Proteins captured from live human Jurkat cells by the fluorosulfate kinase probe 5g

Probe 5g is an XO44 analogue in which the electrophile is an aryl fluorosulfate, a comparatively unreactive sulfur(VI) fluoride that can still label lysine or tyrosine when held close by a binding scaffold. Jurkat T cells were treated with the probe or DMSO. Labelled proteins were clicked to biotin-azide and enriched on NeutrAvidin beads.

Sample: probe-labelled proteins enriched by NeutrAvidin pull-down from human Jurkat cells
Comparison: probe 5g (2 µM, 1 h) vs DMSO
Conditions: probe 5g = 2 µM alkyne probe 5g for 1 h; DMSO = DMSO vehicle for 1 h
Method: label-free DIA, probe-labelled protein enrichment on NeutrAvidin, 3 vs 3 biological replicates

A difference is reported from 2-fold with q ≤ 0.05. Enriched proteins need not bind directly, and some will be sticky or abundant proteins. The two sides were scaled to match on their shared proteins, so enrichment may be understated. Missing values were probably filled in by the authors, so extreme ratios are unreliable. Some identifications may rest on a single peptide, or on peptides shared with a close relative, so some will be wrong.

Of 4737 proteins tested, 4 were enriched.

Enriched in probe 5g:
CDK5 – Cyclin-dependent kinase 5 [Q00535]; 6.5-fold, q=0.04
CDK1 – Cyclin-dependent kinase 1 [P06493]; 5.8-fold, q=0.04
AURKB – Aurora kinase B [Q96GD4]; 5.6-fold, q=0.04
MAP4K5 – Mitogen-activated protein kinase kinase kinase kinase 5 [Q9Y4K4]; 3.2-fold, q=0.04

Four proteins pass the strict test, and all are protein kinases: CDK5, CDK1, AURKB and MAP4K5. This fits capture driven by the kinase-binding scaffold rather than broad electrophile reactivity.